Title: Os09g0249900 (Ferredoxin-thioredoxin reductase catalytic chain, chloroplastic), Oryza sativa [Q6K471]

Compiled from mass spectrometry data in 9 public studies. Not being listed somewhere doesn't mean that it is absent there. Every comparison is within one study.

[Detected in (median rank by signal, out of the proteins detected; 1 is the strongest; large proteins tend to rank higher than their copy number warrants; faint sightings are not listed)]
seedling  rank 640 of 4200 (1 study)
leaf  rank 1100 of 6200 (7 studies, 97 to 3800)
shoot (Oryza sativa with Rhizoctonia solani)  rank 1800 of 4300 (1 study)
shoot  rank 2400 of 4300 (1 study)